Title: Pcdhga12 Protocadherin gamma A12 in Mus musculus

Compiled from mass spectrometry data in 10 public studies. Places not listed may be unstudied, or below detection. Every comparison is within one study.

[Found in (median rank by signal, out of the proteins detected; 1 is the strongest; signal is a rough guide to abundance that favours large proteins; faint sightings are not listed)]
cerebrospinal fluid | no. 990 of 2200 (1 study)
hippocampus | no. 3500 of 6300 (2 studies, 3000 to 3900)
hypothalamus | no. 3700 of 6000 (1 study)
cerebral cortex | no. 4200 of 7000 (1 study)
cortical neurons | no. 4700 of 8600 (1 study)
cortex | no. 4400 of 6700 (1 study)
brain | no. 4800 of 7500 (2 studies, 3200 to 6400)

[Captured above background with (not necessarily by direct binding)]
anti-IgLON5 antibody-induced IgLON5 cluster proximity labeling vs control IgG labeling [primary hippocampal neurons from wild-type neonatal mice cultured to DIV12, biotinylated by antibody-guided proximity labeling]: quantified only in anti-IgLON5 (n=4)